## Danio rerio polb DNA polymerase beta

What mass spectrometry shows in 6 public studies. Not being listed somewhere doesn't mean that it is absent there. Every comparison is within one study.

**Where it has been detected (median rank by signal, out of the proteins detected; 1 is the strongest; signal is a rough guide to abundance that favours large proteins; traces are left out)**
• embryo [rank 1100 of 7700 (1 study)]
• sperm [rank 1300 of 4700 (1 study)]
• atrium [rank 3200 of 5300 (1 study)]
• liver [rank 3200 of 5200 (1 study)]
• ventricle [rank 3300 of 5000 (1 study)]
• larval trunk [rank 3800 of 5700 (1 study)]

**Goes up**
• zebrafish PAC2 embryonic cell line cultured cells; day 14 (stationary phase) vs day 8 (exponential phase): 1.6x (n=4)